**Homo sapiens Bis(monoacylglycero)phosphate synthase CLN5 (CLN5) (entries 1 to 218 of 437)**

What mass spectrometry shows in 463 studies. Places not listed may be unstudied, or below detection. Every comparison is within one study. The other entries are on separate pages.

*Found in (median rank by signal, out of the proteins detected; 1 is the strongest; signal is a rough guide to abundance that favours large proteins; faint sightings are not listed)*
- NP/inner annulus fibrosus  #340 of 990 (1 study)
- seminal plasma  #300 of 780 (1 study)
- inner annulus fibrosus  #340 of 970 (1 study)
- aqueous humor  #330 of 780 (5 studies, 170 to 470)
- semen  #420 of 1300 (2 studies, 260 to 590)
- blood outgrowth endothelial cells  #1200 of 8300 (1 study)
- nucleus pulposus  #380 of 830 (1 study)
- iPSC-derived microglia  #910 of 4800 (4 studies, 420 to 1800)
- vitreous humor  #350 of 640 (3 studies, 290 to 420)
- urine  #600 of 1700 (8 studies, middle half 400 to 710)
- differentiated neurons  #880 of 3200 (1 study)
- melanoma cells  #1400 of 7400 (1 study)
- aortic endothelial cells  #1600 of 8600 (1 study)
- liver endothelial cells  #1600 of 8400 (1 study)
- kidney endothelial cells  #1600 of 8500 (1 study)
- ReN-derived astrocytes  #870 of 2300 (1 study)
- cerebrospinal fluid  #600 of 1100 (11 studies, middle half 420 to 650)
- astrocytes (Homo sapiens with Human immunodeficiency virus 1 with Severe acute respiratory syndrome coronavirus 2)  #1400 of 5600 (1 study)
- cardiac endothelial cells  #1700 of 8400 (1 study)
- tear fluid  #940 of 2400 (5 studies, 350 to 1600)
- lung endothelial cells  #1900 of 8500 (1 study)
- brain endothelial cells  #1900 of 8500 (1 study)
- colorectal cancer organoids  #1600 of 6200 (1 study)
- diffuse intrinsic pontine glioma cells  #1200 of 3300 (1 study)
- proximal tubular epithelial cells  #1700 of 6400 (1 study)
- astrocytes (Homo sapiens with Severe acute respiratory syndrome coronavirus 2)  #1600 of 5600 (1 study)
- astrocytes  #1600 of 5600 (1 study)
- retinal pigment epithelium  #1900 of 7100 (1 study)
- mesangial cells  #1900 of 6800 (1 study)
- monocyte-derived macrophages  #1900 of 5700 (7 studies, 810 to 4700)
- iPSC-derived astrocytes  #2000 of 6800 (4 studies, 750 to 2600)
- iPSC-derived astrocytes (Homo sapiens with JC polyomavirus)  #2200 of 7600 (1 study)
- patient-derived tumoroids  #2100 of 6600 (1 study)
- endothelial colony forming cells  #2300 of 8300 (1 study)
- iPSC-derived midbrain dopaminergic neurons  #2100 of 6800 (2 studies, 1600 to 2600)
- thyroid  #1200 of 2200 (1 study)
- limbal epithelial stem cells  #1700 of 4100 (1 study)
- kidney tubular epithelial cells  #2500 of 9200 (1 study)
- amniotic fluid  #1100 of 1700 (2 studies)
- bronchoalveolar lavage fluid  #1200 of 2000 (1 study)
- sputum  #1200 of 1900 (2 studies)
- dermal microvascular endothelial cells  #2200 of 6500 (1 study)
- iPSC-derived retinal pigment epithelium  #2400 of 7600 (1 study)
- coronary artery smooth muscle cells  #1800 of 4000 (1 study)
- K029A cells  #2300 of 6600 (1 study)
- iPSC-derived dopaminergic neurons  #2700 of 8800 (1 study)
- LNCaP cells  #2300 of 6000 (7 studies, 1000 to 3500)
- cholangiocytes  #2600 of 7500 (1 study)
- skin  #1700 of 3200 (2 studies, 220 to 3100)
- N/TERT-1 keratinocytes  #2500 of 6900 (1 study)
- iPSC-derived macrophages  #2200 of 5300 (3 studies, 1600 to 3100)
- neurons  #2300 of 5800 (1 study)
- prostate tumor orthograft (Homo sapiens with Mus musculus)  #1600 of 2700 (1 study)
- prostate cancer organoids  #2700 of 7100 (1 study)
- cancer-associated fibroblasts  #2600 of 6700 (2 studies, 2100 to 3200)
- double-positive cells  #2400 of 5800 (1 study)
- T47D cells  #2500 of 5800 (2 studies, 1900 to 3100)
- thyroid gland  #2100 of 4100 (2 studies, 2100 to 2200)
- neuroepithelial stem cells  #1900 of 3200 (1 study)
- colon organoids  #2800 of 6800 (1 study)
- Hs 578T cells  #2500 of 5500 (1 study)
- pancreatic duct-like organoids  #2500 of 5200 (2 studies, 2400 to 2500)
- cardiac fibroblasts  #1700 of 2400 (1 study)
- SW1463 cells  #3200 of 8600 (1 study)
- bronchial epithelial cells (Homo sapiens with Severe acute respiratory syndrome-related coronavirus)  #2500 of 5400 (1 study)
- induced neurons  #2800 of 6700 (4 studies, 1200 to 4000)
- TEX cells  #2800 of 6800 (1 study)
- colon cancer cells  #2700 of 6100 (1 study)
- bone marrow mesenchymal stromal cells  #2500 of 4800 (2 studies, 1400 to 3500)
- HUVEC  #3200 of 8500 (3 studies, 1800 to 5600)
- cerebral organoids  #2900 of 6500 (4 studies, 2700 to 3400)
- synovial membrane  #3000 of 7000 (1 study)
- ovarian carcinoma  #2400 of 4400 (1 study)
- valve interstitial cells  #3100 of 7600 (1 study)
- iPSC-derived neurons  #3100 of 7500 (4 studies, 2500 to 4700)
- AMO-1 cells  #2600 of 5300 (1 study)
- granulosa cells  #2500 of 4600 (2 studies, 1900 to 3000)
- bronchial epithelial cells  #2700 of 5500 (1 study)
- bronchial epithelial cells (Homo sapiens with Severe acute respiratory syndrome coronavirus 2)  #2700 of 5400 (1 study)
- hepatocyte-like cells  #2100 of 3300 (1 study)
- macrophages  #2200 of 3600 (2 studies)
- Flp-In T-REx 293 cells  #3400 of 8300 (1 study)
- chronic lymphocytic leukemia cells  #2300 of 4000 (2 studies, 2100 to 2600)
- induced hepatocytes  #2800 of 5900 (1 study)
- bone marrow stromal stem cells  #2300 of 3700 (1 study)
- K562 cells  #3200 of 7300 (3 studies, 2000 to 3300)
- podocytes  #2000 of 2900 (1 study)
- sperm  #2400 of 4000 (3 studies, 1300 to 2600)
- neural progenitor cells  #3100 of 6700 (2 studies, 2700 to 3500)
- iPSC-derived neuronal cells  #3300 of 7600 (1 study)
- IMR-90 cells  #3300 of 7500 (1 study)
- stratum corneum  #2300 of 3500 (1 study)
- THP-1 macrophages  #2900 of 5600 (2 studies, 1900 to 3800)
- metastatic pancreatic ductal adenocarcinoma tumor  #3200 of 7000 (1 study)
- lentoid bodies  #3600 of 8700 (1 study)
- 22Rv1 cells  #3000 of 5800 (2 studies, 2800 to 3200)
- 293T cells  #3400 of 7600 (1 study)
- KM12SM cells  #3200 of 6700 (1 study)
- SK-MEL-28 cells  #4200 of 11000 (1 study)
- pleura  #3000 of 5500 (1 study)
- keratinocytes  #2700 of 4500 (2 studies, 2100 to 3200)
- low-grade serous ovarian carcinoma cell lines  #3000 of 5500 (1 study)
- SW620 cells  #3300 of 6800 (3 studies, 2600 to 3800)
- WM239A cells  #3400 of 7200 (1 study)
- skin fibroblasts  #3000 of 5700 (3 studies, 2100 to 4600)
- OVSAHO cells  #2900 of 5000 (1 study)
- SK-HEP-1 cells  #2400 of 3600 (1 study)
- GSC456 glioblastoma stem cells  #3400 of 7000 (1 study)
- HAP1 cells  #3500 of 7600 (5 studies, 3200 to 4200)
- 293T cells (Homo sapiens with Severe acute respiratory syndrome coronavirus 2)  #3500 of 7600 (1 study)
- KURAMOCHI cells  #2900 of 5100 (1 study)
- AGS cells  #3000 of 5300 (3 studies, 2400 to 3500)
- neural stem cells  #3800 of 8400 (2 studies, 3500 to 4100)
- Huh7 cells (Homo sapiens with Severe acute respiratory syndrome coronavirus 2)  #3600 of 7600 (1 study)
- neutrophils  #2500 of 3800 (2 studies, 1600 to 3500)
- LGG275 astrocytoma cells  #3000 of 5300 (1 study)
- differentiated neural progenitor cells  #3200 of 5900 (1 study)
- iPSC-derived cardiomyocytes  #3900 of 8800 (2 studies, 3700 to 4200)
- cortical organoids  #3000 of 4900 (2 studies, 2600 to 3300)
- ARPE-19 cells  #3400 of 6600 (2 studies, 2500 to 4400)
- HFFF-TERT fibroblasts (Homo sapiens with Human betaherpesvirus 5)  #3300 of 6200 (1 study)
- nasal epithelium ALI culture  #2800 of 4300 (1 study)
- synovial fibroblasts  #3300 of 6000 (1 study)
- fibroblasts  #3600 of 7000 (4 studies, 2700 to 4300)
- WaGa cells (Homo sapiens with Merkel cell polyomavirus)  #2700 of 4000 (1 study)
- choroid plexus organoids  #3400 of 6300 (1 study)
- microglia  #3700 of 7200 (1 study)
- BT-549 cells  #3300 of 5900 (2 studies, 2800 to 3800)
- skin-derived mast cells  #2800 of 4100 (1 study)
- KM12C cells  #3600 of 6800 (1 study)
- Huh7 cells (Homo sapiens with MERS coronavirus)  #3600 of 6900 (1 study)
- OVCAR-3 cells  #4100 of 8700 (2 studies, 3500 to 4700)
- lymphoma cell lines  #4200 of 9100 (1 study)
- LS1034 cells  #3900 of 7900 (1 study)
- colon  #3000 of 4800 (1 study)
- colorectal tumor  #4400 of 10000 (1 study)
- MM.1S cells  #3700 of 7000 (3 studies, 3000 to 4100)
- HEK293T cells  #3600 of 6400 (21 studies, middle half 2500 to 3800)
- HEK293T cells (Homo sapiens with Severe acute respiratory syndrome coronavirus 2)  #3200 of 5200 (1 study)
- dermal fibroblasts  #3800 of 7100 (2 studies, 3400 to 4100)
- nasal epithelium ALI culture (Homo sapiens with Severe acute respiratory syndrome coronavirus 2)  #2900 of 4300 (1 study)
- Huh7 cells (Homo sapiens with SARS coronavirus)  #3600 of 6500 (1 study)
- intestinal epithelial cell monolayers  #3300 of 5500 (1 study)
- Panc-1 cells  #3400 of 5900 (3 studies, 3200 to 3900)
- Ishikawa cells  #3700 of 6800 (1 study)
- MDA-MB-231 cells  #3800 of 7000 (3 studies, 3600 to 5300)
- OCI-Ly1 cells  #4000 of 7900 (1 study)
- umbilical vein endothelial cells  #3500 of 5900 (3 studies, 2800 to 4400)
- CD4+CCR6+ T cells  #3200 of 5000 (1 study)
- intestinal organoid monolayers (Homo sapiens with microbial community)  #3600 of 6300 (1 study)
- T2 cells  #3200 of 4700 (1 study)
- iPSC-derived neural cells  #4200 of 8300 (1 study)
- hESC-derived organoids  #3900 of 7200 (1 study)
- skin tumor  #3700 of 6500 (1 study)
- renal proximal tubular epithelial cells  #4000 of 7500 (1 study)
- NB1 cells  #4200 of 8300 (2 studies, 3100 to 5400)
- RC-K8 cells  #4100 of 7800 (1 study)
- fibroblasts (Homo sapiens with Human betaherpesvirus 5)  #3900 of 6900 (1 study)
- Hep3B2.1-7 cells  #3800 of 6600 (1 study)
- H441 cells  #4100 of 7600 (3 studies, 2100 to 4100)
- myotubes  #3200 of 4800 (1 study)
- jejunal enteroids  #3800 of 6700 (1 study)
- breast tumor  #3800 of 6700 (1 study)
- renal proximal tubular epithelial cells (Homo sapiens with BK polyomavirus)  #4100 of 7500 (1 study)
- N/TERT keratinocytes  #3200 of 4700 (1 study)
- CD34+ hematopoietic stem/progenitor cells  #3900 of 7000 (1 study)
- BE(2)-C cells  #4100 of 7400 (1 study)
- NIH:OVCAR-3 cells  #3300 of 4900 (1 study)
- head and neck squamous cell carcinoma tumor  #4600 of 9200 (1 study)
- MelJuSo cells  #3900 of 6700 (1 study)
- HepG2 cells  #4200 of 7800 (11 studies, middle half 3800 to 5100)
- leukemic stem/progenitor cells  #4200 of 7800 (1 study)
- Huh7 cells  #4100 of 7500 (8 studies, middle half 3500 to 4900)
- pancreatic tumor  #4400 of 8200 (2 studies, 2800 to 5900)
- HCT116 cells  #4300 of 7900 (8 studies, middle half 3800 to 4600)
- gastric cancer cell lines  #4200 of 7500 (1 study)
- enteroids  #3800 of 6300 (1 study)
- prostate cancer cells  #4800 of 9600 (1 study)
- HEK293 cells  #4200 of 7500 (19 studies, middle half 3900 to 4700)
- TT cells  #4400 of 8100 (1 study)
- SW480 cells  #4300 of 7900 (5 studies, 2900 to 5900)
- hTERT RPE-1 cells  #4300 of 7800 (2 studies, 4200 to 4500)
- midbrain organoids  #3900 of 6300 (1 study)
- LM2 cells  #4200 of 7100 (1 study)
- iPSC-derived midbrain progenitor cells  #4000 of 6700 (1 study)
- Flp-In 293 cells  #4300 of 7700 (1 study)
- MEG-01 cells  #4200 of 7300 (2 studies, 3600 to 4900)
- peripheral blood mononuclear cells  #3800 of 5900 (2 studies, 3400 to 4200)
- iPSC-derived myoblasts  #3800 of 5700 (1 study)
- SNU-423 cells  #4100 of 6600 (1 study)
- placenta barrier model  #4200 of 7000 (1 study)
- MCF7 and T47D cells  #4300 of 7400 (1 study)
- AML cells  #4100 of 6600 (1 study)
- fibroblasts (Homo sapiens with Murine respirovirus)  #4300 of 7300 (1 study)
- OPM-2 cells  #4600 of 8100 (1 study)
- mesenchymal stem cells  #4400 of 7500 (1 study)
- telencephalic organoids  #3900 of 5900 (1 study)
- A2780 cells  #4500 of 7600 (2 studies, 4400 to 4500)
- mobilized peripheral blood CD34+ cells  #4700 of 8300 (1 study)
- Jurkat cells  #4400 of 7100 (4 studies, 3200 to 5700)
- HT-1080 cells  #4800 of 8500 (2 studies, 4400 to 5200)
- SaOS-2 cells  #4300 of 7000 (1 study)
- adrenal gland  #4100 of 6300 (1 study)
- glioblastoma cells  #4400 of 7200 (3 studies, 3500 to 4700)
- A375R cells  #3900 of 5600 (1 study)
- ovarian clear cell carcinoma cells  #4100 of 6100 (1 study)
- U1 cells (Homo sapiens with Human immunodeficiency virus 1)  #4200 of 6400 (1 study)
- GP2d cells  #4300 of 6700 (1 study)
- osteoblasts  #4400 of 7100 (1 study)
- urothelial cells (Homo sapiens with BK polyomavirus)  #4600 of 7500 (1 study)
- T-REx-293 cells  #5000 of 8900 (1 study)
- SW1990 cells  #4400 of 7000 (1 study)
- pancreatic islets  #4400 of 6900 (1 study)
- MCF7 cells  #4500 of 7200 (5 studies, 3700 to 5400)
- skin organoid epidermis  #4500 of 7100 (1 study)
- MEL202 R625G-DEG cells  #4700 of 7900 (1 study)
- LS180 cells  #5600 of 11000 (1 study)
- JJN-3 cells  #4900 of 8400 (1 study)